**ytxH (Uncharacterized protein YtxH), Bacillus subtilis**

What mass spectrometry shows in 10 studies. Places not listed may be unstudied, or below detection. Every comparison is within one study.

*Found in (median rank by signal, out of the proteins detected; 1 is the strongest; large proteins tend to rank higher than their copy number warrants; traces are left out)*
pellicle biofilm: rank 200 of 2500 (1 study)
spores: rank 310 of 1300 (1 study)
spores and germinating cells: rank 360 of 1500 (1 study)
cultured cells: rank 420 of 1700 (7 studies, 180 to 910)

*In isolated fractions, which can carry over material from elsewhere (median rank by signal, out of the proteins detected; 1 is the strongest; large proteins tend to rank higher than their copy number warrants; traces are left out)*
cultured cells, soluble fraction: rank 430 of 1700 (1 study)

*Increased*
Bacillus subtilis PY79 wild-type cells | 3% ethanol (60 min) vs untreated | 6.3-fold (n=3)
Bacillus subtilis PY79 cells with clean deletion of rsbRA-rsbS and all other stressosome components | 3% ethanol (60 min) vs untreated, in stressosome deletion strain | 2.8-fold (n=3)
Bacillus subtilis PY79 cells with stop codons in rsbRA and rsbS and deletion of other stressosome components | 3% ethanol (60 min) vs untreated, in rsbRA/rsbS stop-codon strain | 23-fold (n=3)
Bacillus subtilis cultures grown in LB medium at 37 °C | 15 min at 54 °C vs before heat shock, wild type | 4-fold (n=3)
Bacillus subtilis cultures grown in LB medium at 37 °C | 30 min at 54 °C vs before heat shock, wild type | 6.5-fold (n=3)
Bacillus subtilis cultures grown in LB medium at 37 °C | 60 min at 54 °C vs before heat shock, wild type | 5.6-fold (n=3)
Bacillus subtilis cultures grown in LB medium at 37 °C | 15 min at 54 °C vs before heat shock, ymcA deletion | 5.4-fold (n=3); this study has 2 more such comparisons
Bacillus subtilis 168 cells grown in LB | transition phase vs late exponential phase, wild type | 3.4-fold (n=4)
Bacillus subtilis 168 cells grown in LB | transition phase vs late exponential phase, ymcA deletion | 3.9-fold (n=4)
Bacillus subtilis 168 cells grown in LB | transition phase vs late exponential phase, (p)ppGpp0 mutant | 4.4-fold (n=4)
Bacillus subtilis 168 cells grown in LB | transition phase vs late exponential phase, (p)ppGpp0 ymcA double mutant | 3.3-fold (n=4)

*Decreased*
Bacillus subtilis 168 cells grown in LB | ymcA deletion vs (p)ppGpp0 parent, late exponential phase | 2.2-fold (n=4)
pellicle biofilm of Bacillus subtilis NCIB 3610 | 20 h vs 8 h of biofilm growth | 1.8-fold (n=3)